# CTHT_0070250 (Putative 60S ribosomal protein), Chaetomium thermophilum

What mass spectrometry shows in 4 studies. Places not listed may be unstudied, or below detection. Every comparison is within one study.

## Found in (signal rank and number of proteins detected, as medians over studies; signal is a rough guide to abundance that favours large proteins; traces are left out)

- cultured cells: #85 of 5000 (1 study)
- mycelium: #520 of 3700 (1 study)

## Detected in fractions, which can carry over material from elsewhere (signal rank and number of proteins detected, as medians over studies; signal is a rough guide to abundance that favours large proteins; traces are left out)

- cultured cells, high-molecular-weight SEC fractions: #71 of 3000 (1 study)

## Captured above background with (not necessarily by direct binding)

- SND3-TwinStrep/CCDC47-FLAG pull-down vs wild-type control pull-down [anti-FLAG pull-downs from Chaetomium thermophilum membranes]: 4.4-fold (n=4)
- SND3-TwinStrep/CCDC47-FLAG pull-down vs wild-type control pull-down, both in the ribosome-pellet fraction [ribosome-pellet fraction of anti-FLAG pull-downs from Chaetomium thermophilum membranes]: 4.2-fold (n=4)